Cupriavidus metallidurans bhmT – Homocysteine S-methyltransferase [Q1LSA3]

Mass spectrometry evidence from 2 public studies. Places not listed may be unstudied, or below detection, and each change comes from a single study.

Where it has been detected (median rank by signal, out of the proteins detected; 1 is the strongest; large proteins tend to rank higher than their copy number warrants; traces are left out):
cultured cells [no. 1200 of 1900 (2 studies, 940 to 1400)]

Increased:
copper (5 days) vs untreated — Cupriavidus metallidurans CH34 cells in mineral water — 3.6-fold (n=3)
copper ions (4 days) vs untreated — Cupriavidus metallidurans CH34 cells in mineral water — 3.7-fold (n=3)